== Os06g0608300, Os06g0608300 protein in Oryza sativa ==

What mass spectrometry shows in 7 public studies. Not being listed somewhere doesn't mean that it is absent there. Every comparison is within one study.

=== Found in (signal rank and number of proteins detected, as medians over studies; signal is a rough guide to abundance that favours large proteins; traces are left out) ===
- shoot — no. 810 of 4300 (1 study)
- shoot (Oryza sativa with Rhizoctonia solani) — no. 850 of 4300 (1 study)
- leaf — no. 1800 of 7700 (4 studies, 960 to 7000)
- cultured cells — no. 930 of 1900 (1 study)
- seed — no. 2000 of 6000 (1 study)

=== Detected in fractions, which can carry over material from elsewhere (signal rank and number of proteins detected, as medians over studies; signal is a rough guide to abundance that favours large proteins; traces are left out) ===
- leaf, plasma membrane — no. 360 of 2000 (1 study)
- leaf sheath, plasma membrane — no. 460 of 1900 (1 study)